# Rho GDP-dissociation inhibitor 1 (ARHGDIA) in Bos taurus [P19803]

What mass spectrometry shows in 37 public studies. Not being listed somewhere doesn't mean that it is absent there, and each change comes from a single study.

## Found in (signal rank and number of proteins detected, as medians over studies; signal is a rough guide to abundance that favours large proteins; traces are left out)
* myoblasts  no. 32 of 4800 (1 study)
* granulosa cells  no. 160 of 4100 (1 study)
* milk somatic cells  no. 100 of 1500 (1 study)
* anterior pituitary  no. 180 of 3800 (1 study)
* rumen wall  no. 79 of 560 (1 study)
* testis  no. 240 of 4400 (1 study)
* kidney  no. 320 of 5200 (1 study)
* corpus luteum  no. 190 of 1700 (1 study)
* foodcrust  no. 76 of 230 (1 study)
* vitreous humor  no. 190 of 1200 (1 study)
* submandibular gland  no. 330 of 3100 (1 study)
* cumulus cells  no. 290 of 2100 (1 study)
* arcuate nucleus  no. 450 of 4300 (1 study)
* liver  no. 190 of 720 (1 study)
* milk  no. 130 of 280 (2 studies, 87 to 170)
* MDBK cells  no. 500 of 3100 (1 study)
* cerebral cortex  no. 310 of 1200 (1 study)
* MDBK cells (Bos taurus with Caprine alphaherpesvirus 1)  no. 520 of 3100 (1 study)
* rumen epithelium  no. 560 of 3000 (1 study)
* longissimus thoracis muscle  no. 250 of 600 (1 study)
* skeletal muscle  no. 330 of 940 (1 study)
* oocytes  no. 300 of 700 (2 studies, 200 to 390)
* cottage cheese (microbial community with Bos taurus)  no. 300 of 700 (1 study)
* sour cream (microbial community with Bos taurus)  no. 240 of 400 (1 study)
* yogurt (microbial community with Bos taurus)  no. 310 of 580 (1 study)
* endometrial epithelial cells  no. 560 of 1700 (1 study)
* blastocyst  no. 800 of 2200 (2 studies, 300 to 1300)
* embryo  no. 750 of 1700 (1 study)
* sperm  no. 860 of 2100 (2 studies, 720 to 1000)
* 8-12 cell embryo  no. 850 of 1600 (1 study)
* Brie cheese (microbial community with Bos taurus)  no. 800 of 1400 (1 study)
* 4-6 cell embryo  no. 1000 of 1600 (1 study)

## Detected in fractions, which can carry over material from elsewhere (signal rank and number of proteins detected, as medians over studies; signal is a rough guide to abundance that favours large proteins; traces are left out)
* milk, extracellular vesicles  no. 84 of 500 (2 studies, 31 to 140)
* infant formula, extracellular vesicles  no. 99 of 480 (1 study)
* seminal plasma, extracellular vesicles  no. 200 of 1800 (1 study)
* uterine fluid, extracellular vesicles  no. 280 of 2100 (1 study)
* lens cortex, soluble fraction  no. 160 of 710 (1 study)
* oviduct, decellularized extracellular matrix  no. 450 of 2500 (1 study)
* ovarian medulla, decellularized extracellular matrix  no. 450 of 2200 (1 study)
* heart, mitochondria  no. 620 of 3500 (1 study)
* rod outer segments, membranes  no. 810 of 2900 (1 study)

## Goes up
* dexamethasone vs untreated, in culture medium of knee articular cartilage explants from 1-2-week-old calves: 1.9x (n=3)
* estrous cycle day >18 vs day 13-17 (regression), in corpus luteum of German Fleckvieh dairy cows: 1.8x (n=8)
* heat inactivation after EV depletion vs no heat inactivation, in small extracellular vesicles isolated by ultracentrifugation from foetal bovine serum: 2.7x (n=3)